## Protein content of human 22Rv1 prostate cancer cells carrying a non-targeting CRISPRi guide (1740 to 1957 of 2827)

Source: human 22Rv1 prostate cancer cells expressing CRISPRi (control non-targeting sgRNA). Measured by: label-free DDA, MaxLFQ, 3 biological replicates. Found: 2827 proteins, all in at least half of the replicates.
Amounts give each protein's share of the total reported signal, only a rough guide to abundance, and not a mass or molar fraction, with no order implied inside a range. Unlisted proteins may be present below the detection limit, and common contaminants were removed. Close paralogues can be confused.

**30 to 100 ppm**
- AACS – Acetoacetyl-CoA synthetase
- AASDHPPT – L-aminoadipate-semialdehyde dehydrogenase-phosphopantetheinyl transferase
- ABCB7 – Iron-sulfur clusters transporter ABCB7, mitochondrial
- ABHD12 – Lysophosphatidylserine lipase ABHD12
- ACACA – Acetyl-CoA carboxylase 1
- ACAD9 – Complex I assembly factor ACAD9, mitochondrial
- ACSL3 – Fatty acid CoA ligase Acsl3
- ACTG1 – Actin, cytoplasmic 2
- ACTR1B – Beta-centractin
- ADH5 – Alcohol dehydrogenase class-3
- ADSL – Adenylosuccinate lyase
- AHCYL1 – S-adenosylhomocysteine hydrolase-like protein 1
- AIP – AH receptor-interacting protein
- ALDH5A1 – Succinate-semialdehyde dehydrogenase, mitochondrial
- ANLN – Anillin
- AP3D1 – AP-3 complex subunit delta-1
- APMAP – Adipocyte plasma membrane-associated protein
- AQR – RNA helicase aquarius
- ARF5 – ADP-ribosylation factor 5
- ARFGAP3 – ADP-ribosylation factor GTPase-activating protein 3
- ARFGEF3 – Brefeldin A-inhibited guanine nucleotide-exchange protein 3
- BABAM2 – BRISC and BRCA1-A complex member 2
- BAG6 – Large proline-rich protein BAG6
- BAX – Apoptosis regulator BAX
- BDH2 – Dehydrogenase/reductase SDR family member 6
- CARMIL1 – F-actin-uncapping protein LRRC16A
- CDK5 – Cyclin-dependent kinase 5
- CDK5RAP3 – CDK5 regulatory subunit-associated protein 3
- CEBPZ – CCAAT/enhancer-binding protein zeta
- CGN – Cingulin
- CHAMP1 – Chromosome alignment-maintaining phosphoprotein 1
- CHCHD4 – Mitochondrial intermembrane space import and assembly protein 40
- CHD1L – Chromodomain-helicase-DNA-binding protein 1-like
- CHERP – Calcium homeostasis endoplasmic reticulum protein
- CHGB – Secretogranin-1
- CHID1 – Chitinase domain-containing protein 1
- CHP1 – Calcineurin B homologous protein 1
- CHTOP – Chromatin target of PRMT1 protein
- CIAO1 – Probable cytosolic iron-sulfur protein assembly protein CIAO1
- COA6 – Cytochrome c oxidase assembly factor 6 homolog
- COG7 – Conserved oligomeric Golgi complex subunit 7
- COG8 – Conserved oligomeric Golgi complex subunit 8
- COQ9 – Ubiquinone biosynthesis protein COQ9, mitochondrial
- CPT1A – Carnitine O-palmitoyltransferase 1, liver isoform
- CSK – Tyrosine-protein kinase CSK
- CSTF3 – Cleavage stimulation factor subunit 3
- CTDSPL2 – CTD small phosphatase-like protein 2
- CUL5 – Cullin-5
- DDX23 – Probable ATP-dependent RNA helicase DDX23
- DHRS1 – Dehydrogenase/reductase SDR family member 1
- DHX16 – Pre-mRNA-splicing factor ATP-dependent RNA helicase DHX16
- DNAJC13 – DnaJ homolog subfamily C member 13
- DPYSL5 – Dihydropyrimidinase-related protein 5
- DRAP1 – Dr1-associated corepressor
- DSP – Desmoplakin
- DYNC1LI2 – Cytoplasmic dynein 1 light intermediate chain 2
- EBNA1BP2 – Probable rRNA-processing protein EBP2
- EDC3 – Enhancer of mRNA-decapping protein 3
- EED – Polycomb protein EED
- EEFSEC – Selenocysteine-specific elongation factor
- ENOPH1 – Enolase-phosphatase E1
- ETFDH – Electron transfer flavoprotein-ubiquinone oxidoreductase, mitochondrial
- EXOSC10 – Exosome complex component 10
- EXOSC3 – Exosome complex component RRP40
- FLII – Protein flightless-1 homolog
- FN3KRP – Ketosamine-3-kinase
- FNTA – Protein farnesyltransferase/geranylgeranyltransferase type-1 subunit alpha
- FOXK1 – Forkhead box protein K1
- G6PD – Glucose-6-phosphate 1-dehydrogenase
- GAPVD1 – GTPase-activating protein and VPS9 domain-containing protein 1
- GATAD2B – Transcriptional repressor p66-beta
- GBF1 – Golgi-specific brefeldin A-resistance guanine nucleotide exchange factor 1
- GIGYF2 – GRB10-interacting GYF protein 2
- GLB1 – Beta-galactosidase
- GLTP – Glycolipid transfer protein
- GPHN – Gephyrin
- GRK2 – Beta-adrenergic receptor kinase 1
- GSTM3 – Glutathione S-transferase Mu 3
- GTPBP10 – GTP-binding protein 10
- GTPBP4 – GTP-binding protein 4
- HAGH – Hydroxyacylglutathione hydrolase, mitochondrial
- HIP1 – Huntingtin-interacting protein 1
- HMGB3 – High mobility group protein B3
- HMGN1 – Non-histone chromosomal protein HMG-14
- HSPA4L – Heat shock 70 kDa protein 4L
- IDE – Insulin-degrading enzyme
- IQSEC2 – IQ motif and SEC7 domain-containing protein 2
- IRF2BP1 – Interferon regulatory factor 2-binding protein 1
- IST1 – IST1 homolog
- KIF21A – Kinesin-like protein KIF21A
- L1RE1 – LINE-1 retrotransposable element ORF1 protein
- LIMCH1 – LIM and calponin homology domains-containing protein 1
- LIMD1 – LIM domain-containing protein 1
- LLGL2 – LLGL scribble cell polarity complex component 2
- LRRC40 – Leucine-rich repeat-containing protein 40
- LRRC8A – Volume-regulated anion channel subunit LRRC8A
- LSS – Lanosterol synthase
- LUC7L3 – Luc7-like protein 3
- M6PR – Cation-dependent mannose-6-phosphate receptor
- MAD1L1 – Mitotic spindle assembly checkpoint protein MAD1
- MAGEA1 – Melanoma-associated antigen 1
- MAGED2 – Melanoma-associated antigen D2
- MAK16 – Protein MAK16 homolog
- MAPT – Microtubule-associated protein tau
- MBOAT7 – Membrane-bound acylglycerophosphatidylinositol O-acyltransferase MBOAT7
- MFF – Mitochondrial fission factor
- MFN1 – Mitofusin-1
- MIA3 – Transport and Golgi organization protein 1 homolog
- MRFAP1 – MORF4 family-associated protein 1
- MRI1 – Methylthioribose-1-phosphate isomerase
- MRPL28 – Large ribosomal subunit protein bL28m
- MRPL41 – Large ribosomal subunit protein mL41
- MRPS23 – Small ribosomal subunit protein mS23
- MRPS34 – Small ribosomal subunit protein mS34
- MTHFD1L – Monofunctional C1-tetrahydrofolate synthase, mitochondrial
- MYEF2 – Myelin expression factor 2
- NAA25 – N-alpha-acetyltransferase 25, NatB auxiliary subunit
- NAPRT – Nicotinate phosphoribosyltransferase
- NDUFA10 – NADH dehydrogenase [ubiquinone] 1 alpha subcomplex subunit 10, mitochondrial
- NFKB2 – Nuclear factor NF-kappa-B p100 subunit
- NHLRC2 – NHL repeat-containing protein 2
- NIPSNAP3A – Protein NipSnap homolog 3A
- NIT1 – Deaminated glutathione amidase
- NOP16 – Nucleolar protein 16
- NUFIP2 – FMR1-interacting protein NUFIP2
- OCIAD1 – OCIA domain-containing protein 1
- OXSM – 3-oxoacyl-[acyl-carrier-protein] synthase, mitochondrial
- PACS1 – Phosphofurin acidic cluster sorting protein 1
- PAK1 – Serine/threonine-protein kinase PAK 1
- PAK4 – Serine/threonine-protein kinase PAK 4
- PCK2 – Phosphoenolpyruvate carboxykinase [GTP], mitochondrial
- PCYT1A – Choline-phosphate cytidylyltransferase A
- PEA15 – Astrocytic phosphoprotein PEA-15
- PHAX – Phosphorylated adapter RNA export protein
- PIN4 – Peptidyl-prolyl cis-trans isomerase NIMA-interacting 4
- PKMYT1 – Membrane-associated tyrosine- and threonine-specific cdc2-inhibitory kinase
- PLRG1 – Pleiotropic regulator 1
- POGLUT3 – Protein O-glucosyltransferase 3
- POLA2 – DNA polymerase alpha subunit B
- POLDIP2 – Polymerase delta-interacting protein 2
- POTEJ – POTE ankyrin domain family member J
- PPCS – Phosphopantothenate--cysteine ligase
- PPIL3 – Peptidyl-prolyl cis-trans isomerase-like 3
- PPIP5K2 – Inositol hexakisphosphate and diphosphoinositol-pentakisphosphate kinase 2
- PPP1R8 – Nuclear inhibitor of protein phosphatase 1
- PPP2R1B – Serine/threonine-protein phosphatase 2A 65 kDa regulatory subunit A beta isoform
- PPT1 – Palmitoyl-protein thioesterase 1
- PREB – Guanine nucleotide-exchange factor SEC12
- PRPF3 – U4/U6 small nuclear ribonucleoprotein Prp3
- PRPSAP1 – Phosphoribosyl pyrophosphate synthase-associated protein 1
- PRRC2A – Protein PRRC2A
- PSMB7 – Proteasome subunit beta type-7
- PSMD14 – 26S proteasome non-ATPase regulatory subunit 14
- PTGR2 – Prostaglandin reductase 2
- PURA – Transcriptional activator protein Pur-alpha
- PUS7 – Pseudouridylate synthase 7 homolog
- QNG1 – Queuosine 5'-phosphate N-glycosylase/hydrolase
- RABEP1 – Rab GTPase-binding effector protein 1
- RACGAP1 – Rac GTPase-activating protein 1
- RANBP3 – Ran-binding protein 3
- RAVER1 – Ribonucleoprotein PTB-binding 1
- RBM12B – RNA-binding protein 12B
- RBM15 – RNA-binding protein 15
- RBM28 – RNA-binding protein 28
- RBM42 – RNA-binding protein 42
- RCN1 – Reticulocalbin-1
- RER1 – Protein RER1
- RFC5 – Replication factor C subunit 5
- RHOT2 – Mitochondrial Rho GTPase 2
- RTRAF – RNA transcription, translation and transport factor protein
- RWDD4 – RWD domain-containing protein 4
- SAFB2 – Scaffold attachment factor B2
- SCAF8 – SR-related and CTD-associated factor 8
- SCARB2 – Lysosome membrane protein 2
- SDSL – Serine dehydratase-like
- SEC23IP – SEC23-interacting protein
- SEPTIN7 – Septin-7
- SEPTIN9 – Septin-9
- SH3GLB2 – Endophilin-B2
- SNRPB2 – U2 small nuclear ribonucleoprotein B''
- SNX3 – Sorting nexin-3
- SRP68 – Signal recognition particle subunit SRP68
- STBD1 – Starch-binding domain-containing protein 1
- SUN2 – SUN domain-containing protein 2
- SUPT6H – Transcription elongation factor SPT6
- TACC3 – Transforming acidic coiled-coil-containing protein 3
- TARS2 – Threonine--tRNA ligase, mitochondrial
- TBL1XR1 – F-box-like/WD repeat-containing protein TBL1XR1
- TBRG4 – FAST kinase domain-containing protein 4
- THEM6 – Protein THEM6
- THRB – Thyroid hormone receptor beta
- TIMP1 – Metalloproteinase inhibitor 1
- TNFRSF10B – Tumor necrosis factor receptor superfamily member 10B
- TSPYL2 – Testis-specific Y-encoded-like protein 2
- TUBA1B – Tubulin alpha-1B chain
- UBE2B – Ubiquitin-conjugating enzyme E2 B
- UBE2C – Ubiquitin-conjugating enzyme E2 C
- UBE2G1 – Ubiquitin-conjugating enzyme E2 G1
- UBE2O – (E3-independent) E2 ubiquitin-conjugating enzyme
- UBL4A – Ubiquitin-like protein 4A
- UGP2 – UTP--glucose-1-phosphate uridylyltransferase
- UGT8 – 2-hydroxyacylsphingosine 1-beta-galactosyltransferase
- USP15 – Ubiquitin carboxyl-terminal hydrolase 15
- USP39 – Ubiquitin carboxyl-terminal hydrolase 39
- USP9X – Ubiquitin carboxyl-terminal hydrolase 9X
- UTP20 – Small subunit processome component 20 homolog
- UTP3 – Something about silencing protein 10
- VPS28 – Vacuolar protein sorting-associated protein 28 homolog
- VPS45 – Vacuolar protein sorting-associated protein 45
- VRK3 – Serine/threonine-protein kinase VRK3
- WASF2 – Actin-binding protein WASF2
- XPO7 – Exportin-7
- YARS2 – Tyrosine--tRNA ligase, mitochondrial
- YES1 – Tyrosine-protein kinase Yes
- YTHDF3 – YTH domain-containing family protein 3
- ZMPSTE24 – CAAX prenyl protease 1 homolog
- ZNF326 – DBIRD complex subunit ZNF326
- ZNRD2 – Protein ZNRD2